== atp2a2a Calcium-transporting ATPase in Danio rerio ==

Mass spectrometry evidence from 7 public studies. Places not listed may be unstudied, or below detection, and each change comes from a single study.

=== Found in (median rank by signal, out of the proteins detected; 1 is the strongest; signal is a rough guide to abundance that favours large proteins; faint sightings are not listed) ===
atrium | no. 28 of 5300 (1 study)
heart atrium | no. 13 of 830 (1 study)
ventricle | no. 46 of 5000 (1 study)
heart ventricle | no. 44 of 440 (1 study)
gut | no. 320 of 480 (1 study)
eye | no. 1400 of 2700 (1 study)
larval trunk | no. 3600 of 5700 (1 study)

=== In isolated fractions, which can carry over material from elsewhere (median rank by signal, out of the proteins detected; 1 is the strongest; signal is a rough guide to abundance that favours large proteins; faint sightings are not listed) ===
heart ventricle, half-decellularized extracellular matrix | no. 37 of 370 (1 study)
heart ventricle, decellularized extracellular matrix | no. 46 of 360 (1 study)
skeletal muscle, mitochondria | no. 120 of 1100 (1 study)

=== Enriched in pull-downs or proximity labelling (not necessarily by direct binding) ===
half-decellularized vs native whole ventricles, in ventricles of adult zebrafish hearts: 1.6-fold (n=3)